**B4galt3 (Beta-1,4-galactosyltransferase 3), Rattus norvegicus**

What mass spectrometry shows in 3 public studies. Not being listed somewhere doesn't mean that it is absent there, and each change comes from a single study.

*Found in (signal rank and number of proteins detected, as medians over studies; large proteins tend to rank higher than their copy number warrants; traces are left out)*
INS-1 cells; rank 2800 of 5000 (1 study)
INS-1E cells; rank 5200 of 10000 (1 study)

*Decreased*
membrane-enriched fraction of rat L6 myoblast cell line differentiated into myotubes; 3 days of differentiation vs undifferentiated myoblasts: 1.8x (n=3)
membrane-enriched fraction of rat L6 myoblast cell line differentiated into myotubes; 7-day myotubes vs undifferentiated myoblasts: 2.3x (n=3)